# SLIT-ROBO Rho GTPase-activating protein 3 (Srgap3) in Mus musculus

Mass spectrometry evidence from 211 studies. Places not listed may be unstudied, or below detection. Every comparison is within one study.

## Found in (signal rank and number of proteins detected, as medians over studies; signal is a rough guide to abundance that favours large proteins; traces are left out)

* quadriceps muscle  #170 of 4000 (1 study)
* prefrontal cortex  #680 of 5600 (4 studies, 560 to 1100)
* thalamus  #1000 of 8800 (1 study)
* cortical neurons (Mus musculus with West Nile virus)  #780 of 4800 (1 study)
* midbrain  #890 of 5100 (1 study)
* hippocampal neurons  #1100 of 7300 (2 studies, 1000 to 1200)
* cultured hippocampal neurons  #870 of 4400 (1 study)
* brain  #990 of 5400 (39 studies, middle half 660 to 1400)
* primary neurons  #1300 of 9200 (1 study)
* cortico-hippocampal neurons  #840 of 3800 (1 study)
* lung fibroblasts  #1200 of 7100 (1 study)
* mixed forebrain culture  #860 of 3300 (1 study)
* cortical neurons  #1100 of 4900 (9 studies, middle half 810 to 1300)
* hippocampus  #990 of 4200 (43 studies, middle half 620 to 1300)
* striatum  #1100 of 5400 (8 studies, middle half 930 to 1800)
* embryo head  #1400 of 7400 (1 study)
* ventral tegmental area  #930 of 3200 (1 study)
* hippocampal CA pyramidal cell layer  #1000 of 3800 (1 study)
* cortex  #1100 of 4200 (3 studies, 950 to 3800)
* neocortex  #1200 of 5100 (1 study)
* cerebral cortex  #1200 of 4800 (14 studies, middle half 820 to 1300)
* dentate gyrus  #1100 of 3800 (2 studies, 390 to 1800)
* muscle stem cells  #1600 of 6900 (1 study)
* hypothalamus  #1500 of 6200 (6 studies, 1000 to 1800)
* nucleus accumbens  #1200 of 3600 (2 studies, 970 to 1400)
* corpus callosum  #1400 of 5100 (2 studies, 1000 to 1800)
* embryonic cerebral cortex  #1700 of 6200 (2 studies, 1500 to 1800)
* medial prefrontal cortex  #1000 of 2400 (1 study)
* frontal cortex  #1600 of 5400 (2 studies, 1500 to 1600)
* forebrain  #1900 of 7600 (1 study)
* dentate gyrus granule cell layer  #1400 of 3700 (1 study)
* hippocampal slice culture  #1000 of 1800 (1 study)
* cortical cultures (Mus musculus with Human alphaherpesvirus 1)  #1600 of 4100 (1 study)
* cortical cultures  #1600 of 4200 (1 study)
* neural retina  #2000 of 6200 (2 studies, 1700 to 2300)
* cerebellum  #1800 of 4500 (10 studies, middle half 1500 to 2000)
* spinal cord stem cell cultures  #2000 of 4900 (1 study)
* brainstem  #2000 of 5000 (2 studies, 1400 to 2600)
* motor cortex  #1300 of 2100 (1 study)
* spinal cord  #1800 of 3400 (4 studies, 1500 to 2400)
* olfactory bulb  #1900 of 3600 (3 studies, 1400 to 1900)
* astrocytes  #2600 of 6800 (2 studies, 2200 to 3000)
* retina  #2200 of 4800 (7 studies, 1100 to 3000)
* cortical astrocytes  #2700 of 6500 (1 study)
* dorsal root ganglion  #3000 of 7900 (3 studies, 1400 to 3500)
* circle of Willis  #2200 of 4000 (1 study)
* Purkinje cells  #1800 of 2600 (1 study)
* forebrain excitatory neurons  #2500 of 4700 (1 study)
* MutuDC cells  #3000 of 6400 (1 study)
* inhibitory forebrain neurons  #2400 of 3800 (1 study)
* NIH-3T3 cells  #3100 of 5700 (1 study)
* neural progenitor cells  #2800 of 4300 (2 studies, 1500 to 4000)
* fibroblasts  #3800 of 7900 (1 study)
* NSC-34 cells  #3600 of 6300 (1 study)
* sciatic nerve  #3800 of 7000 (3 studies, 3700 to 4300)
* brain endothelial cells  #3900 of 7200 (1 study)
* spinal cord neural stem cells  #3600 of 5400 (1 study)
* ML-1 cells  #4100 of 7000 (1 study)
* N9 microglia  #4000 of 6300 (1 study)
* testis  #5100 of 9600 (2 studies)
* glomeruli  #5200 of 9700 (1 study)
* embryonic fibroblasts  #4600 of 6700 (1 study)
* Th2 cells  #4800 of 7200 (1 study)

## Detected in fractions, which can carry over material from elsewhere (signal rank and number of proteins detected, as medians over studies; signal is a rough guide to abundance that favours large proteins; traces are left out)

* cerebral cortex, synaptoneurosomes  #500 of 8600 (1 study)
* hippocampus, FACS-sorted mossy fiber synaptosomes  #460 of 2400 (1 study)
* brain and spinal cord, myelin  #670 of 4400 (1 study)
* spinal cord, insoluble fraction  #620 of 3800 (1 study)
* hippocampus, synaptosomes  #710 of 4800 (3 studies, 590 to 1500)
* hippocampus, cytosol  #1000 of 7800 (1 study)
* striatum synaptosomes, synaptosomes  #630 of 2500 (1 study)
* brain, membranes  #850 of 3900 (3 studies, 670 to 960)
* cortical neuron neurites, neurites  #940 of 4500 (1 study)
* brain, synaptoneurosomes  #930 of 4300 (1 study)
* cerebral cortex, synaptosomes  #1200 of 6400 (2 studies, 760 to 1700)
* cerebral cortex, cytosol  #1500 of 8200 (1 study)
* striatum, synaptosomes  #1700 of 7800 (1 study)
* cortical neuron soma, soma  #1500 of 5800 (1 study)

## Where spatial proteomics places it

* plasma membrane  E14TG2a cells

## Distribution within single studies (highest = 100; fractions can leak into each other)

* brain 100, liver 20, kidney 20
* brain 100, liver 25, kidney 21
* brain 100, bone marrow 17, large intestine 15, spleen 14
* dorsal spinal cord 100, dorsal root ganglion 52, sciatic nerve 35
* fractions of 4T1 cells: small extracellular vesicles 100, motile vesicles 75, large extracellular vesicles 43, 2800 g pellet 28, down to blebbisomes 21

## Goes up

* Dot1l knockout vs wild type — mouse CD8 T cells activated and expanded in culture for 8 days — quantified only in Dot1l KO (n=4)
* ethanol vs untreated, in Bbs4 knockout cells — mouse kidney medullary (KM) cells — quantified only in Bbs4 KO EtOH (n=3)
* 450 mOsm/l medium vs 350 mOsm/l control, both at 37 °C — quiescent primary lung fibroblasts from mice, grown to confluence in culture — 1.3× (n=2)
* APP NL-G-F knock-in vs wild type, 6 months old — CD11b-positive microglia isolated from cerebrum of mice — 7.6× (n=3)
* APP NL-G-F knock-in vs wild type, 12 months old — CD11b-positive microglia isolated from cerebrum of mice — 1.8× (n=3)

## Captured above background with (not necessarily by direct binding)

* Advillin-Cre TurboID vs Cre-negative control, both given biotin water — streptavidin pull-downs from L3-L5 dorsal root ganglia of adult mice fed biotin water — quantified only in TurboID neurons (n=8)
* ATG7(2) pull-down vs empty vector pull-down — anti-FLAG pull-downs from Atg7 knockout mouse embryonic fibroblasts — quantified only in ATG7(2) bait (n=3)
* R3 peptide pull-down vs A3 control peptide pull-down — pull-downs with biotinylated peptides from sciatic nerve axoplasm of mice — quantified only in R3 peptide (n=3)
* R4 peptide pull-down vs N4 control peptide pull-down — pull-downs with biotinylated peptides from sciatic nerve axoplasm of mice — quantified only in R4 peptide (n=3)

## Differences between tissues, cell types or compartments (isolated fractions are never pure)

* MoVes vs large EVs — extracellular vesicles from mouse 4T1 breast cancer cells — 1.5× higher (n=3)
* brain capillary fraction vs whole brain lysate — Mus musculus — 4.2× lower (n=4)
* isolated brain endothelial cells vs full brain tissue — Mus musculus — 68× lower (n=4)
* cerebellum vs hippocampus, males — Mus musculus synaptic membranes — 1.8× lower (n=4)
* dorsal spinal cord vs dorsal root ganglia — Mus musculus — 1.9× higher (n=6)
* kidney vs brain — Mus musculus — 5.2× lower (n=2)
* kidney vs brain — Mus musculus — 4.7× lower (n=2)
* liver vs brain — Mus musculus — 5× lower (n=2)
* liver vs brain — Mus musculus — 4.1× lower (n=2)
* pDC vs cDC2 — Mus musculus — 4.7× higher (n=4)

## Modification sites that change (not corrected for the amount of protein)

* S1078 phosphorylation (Q812A2): high KCl (56 mM, 5 min) vs low KCl (5.6 mM, 5 min) — cultured hippocampal neurons from mouse embryos (DIV21) — 1.7× lower (n=4)
* S1078 and/or T1082 phosphorylation (Q812A2): 32 °C vs 37 °C, both in 350 mOsm/l medium — quiescent primary lung fibroblasts from mice, grown to confluence in culture — 1.6× lower (n=2)
* S407+S410 phosphorylation (Q812A2): TrkC D240A;D242A knock-in vs wild type — cortex of 4-6 week-old mice — 1.6× higher (n=4)
* S759 phosphorylation (Q812A2): TrkC D240A;D242A knock-in vs wild type — cortex of 4-6 week-old mice — 1.4× lower (n=4)
* S759 phosphorylation (Q812A2): human ULK1 re-expression vs vector control, both starved in HBSS — ULK1/ULK2 double knockout mouse embryonic fibroblasts — 2.1× lower (n=5)
* S759 phosphorylation (Q812A2): pilocarpine-induced status epilepticus vs mock treatment, both 4 h after, diazepam given to both — hippocampus of adult male C57BL/6N mice — 1.5× higher (n=4)
* S759 phosphorylation (Q812A2): pilocarpine-induced status epilepticus vs mock treatment, both 24 h after, diazepam given to both — hippocampus of adult male C57BL/6N mice — 1.8× higher (n=4)
* S820 phosphorylation (Q812A2): high KCl (56 mM, 5 min) vs low KCl (5.6 mM, 5 min) — cultured hippocampal neurons from mouse embryos (DIV21) — 1.3× higher (n=4)
* S821 phosphorylation (Q812A2): 450 mOsm/l medium vs 350 mOsm/l control, both at 37 °C — quiescent primary lung fibroblasts from mice, grown to confluence in culture — 1.4× higher (n=2)
* S821 phosphorylation (Q812A2): 32 °C vs 37 °C, both in 350 mOsm/l medium — quiescent primary lung fibroblasts from mice, grown to confluence in culture — 1.5× higher (n=2)
* S837 phosphorylation (Q812A2): dexamethasone vs untreated, both insulin-stimulated — mouse 3T3-L1 adipocytes differentiated in culture — 2.4× lower (n=4)
* S837 phosphorylation (Q812A2): TrkC D240A;D242A knock-in vs wild type — cortex of 4-6 week-old mice — 1.4× lower (n=4)
* S837 phosphorylation (Q812A2): HBSS starvation (1 h) vs fed DMEM, in ULK1-re-expressing cells — ULK1/ULK2 double knockout mouse embryonic fibroblasts — 2.2× lower (n=5)
* S858 phosphorylation (Q812A2): HBSS starvation (1 h) vs fed DMEM, in ULK1-re-expressing cells — ULK1/ULK2 double knockout mouse embryonic fibroblasts — 8.8× lower (n=5)
* S858 phosphorylation (O43295): 4OHT induction of cRAF-ErT2 (2 h) vs non-induced, both with DMSO — Erk1-knockout, Erk2-null mouse embryonic stem cells expressing analogue-sensitive Erk2 Q103A and inducible cRAF-ErT2 — 2.1× higher (n=3)
* S858 phosphorylation (Q812A2): TrkC D240A;D242A knock-in vs wild type — hippocampus of 4-week-old mice — 1.5× higher (n=4)
* S858 phosphorylation (Q812A2): 32 °C vs 37 °C, both in 350 mOsm/l medium — quiescent primary lung fibroblasts from mice, grown to confluence in culture — 2.4× lower (n=2)
* S858 phosphorylation (Q812A2): BVD-523 vs no inhibitor, wild-type Erk1, day 3 — mouse NIH3T3 cell clones stably expressing human Erk1 — 5× lower (n=3)
* S858 phosphorylation (Q812A2): BVD-523 vs no inhibitor, Erk1 R84S, day 3 — mouse NIH3T3 cell clones stably expressing human Erk1 — 4.6× lower (n=3)
* S858 phosphorylation (Q812A2): full-length Fgfr2 overexpression vs GFP — mouse NMuMG mammary epithelial cells stably expressing the indicated construct — 1.7× higher (n=4)
* S858 phosphorylation (Q812A2): Fgfr2 lacking exon 18 overexpression vs GFP — mouse NMuMG mammary epithelial cells stably expressing the indicated construct — 2.7× higher (n=4)
* S858 phosphorylation (Q812A2): Fgfr2 lacking exon 18 vs full-length Fgfr2 — mouse NMuMG mammary epithelial cells stably expressing the indicated construct — 1.6× higher (n=4)
* S858 phosphorylation (Q812A2): Fgfr2 lacking exon 18 fused to Bicc1 vs full-length Fgfr2 fused to Bicc1 — mouse NMuMG mammary epithelial cells stably expressing the indicated construct — 1.5× higher (n=3)
* S874 phosphorylation (Q812A2): full-length Fgfr2 overexpression vs GFP — mouse NMuMG mammary epithelial cells stably expressing the indicated construct — 1.6× higher (n=4)
* S895 phosphorylation (Q812A2): Ybx1 shRNA knockdown vs non-targeting shRNA — mouse Ba/F3 pro-B cells expressing JAK2 V617F — 1.6× lower (n=4)
* S895 phosphorylation (Q812A2): HBSS starvation (1 h) vs fed DMEM, in ULK1-re-expressing cells — ULK1/ULK2 double knockout mouse embryonic fibroblasts — 2.4× lower (n=5)
* S895 phosphorylation (Q812A2): high KCl (56 mM, 5 min) vs low KCl (5.6 mM, 5 min) — cultured hippocampal neurons from mouse embryos (DIV21) — 1.7× lower (n=4)
* S895 phosphorylation (Q812A2): 32 °C vs 37 °C, both in 350 mOsm/l medium — quiescent primary lung fibroblasts from mice, grown to confluence in culture — 1.5× lower (n=2)
* S919 phosphorylation (O43295): 4OHT induction of cRAF-ErT2 (2 h) vs non-induced, both with DMSO — Erk1-knockout, Erk2-null mouse embryonic stem cells expressing analogue-sensitive Erk2 Q103A and inducible cRAF-ErT2 — 1.6× higher (n=3)
* S919 phosphorylation (Q812A2): pilocarpine-induced status epilepticus vs mock treatment, both 4 h after, diazepam given to both — hippocampus of adult male C57BL/6N mice — 1.4× higher (n=4)
* S954 phosphorylation (Q812A2): HBSS starvation (1 h) vs fed DMEM, in ULK1-re-expressing cells — ULK1/ULK2 double knockout mouse embryonic fibroblasts — 1.8× lower (n=5)
* S954 phosphorylation (Q812A2): pilocarpine-induced status epilepticus vs mock treatment, both 4 h after, diazepam given to both — hippocampus of adult male C57BL/6N mice — 1.5× lower (n=4)